agpat2 – 1-acyl-sn-glycerol-3-phosphate acyltransferase, Danio rerio

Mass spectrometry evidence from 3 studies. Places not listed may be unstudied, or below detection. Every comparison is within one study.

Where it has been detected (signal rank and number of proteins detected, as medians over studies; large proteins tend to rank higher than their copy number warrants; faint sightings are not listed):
liver  rank 1700 of 5200 (1 study)
PAC2 cells  rank 2000 of 6400 (1 study)
larval trunk  rank 4600 of 6800 (1 study)

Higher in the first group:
zebrafish PAC2 embryonic cell line cultured cells | day 28 (late stationary phase) vs day 4 (early exponential phase) | 1.7x (n=3)
zebrafish PAC2 embryonic cell line cultured cells | day 18 (early stationary phase) vs day 7 (mid-exponential phase) | 1.5x (n=3)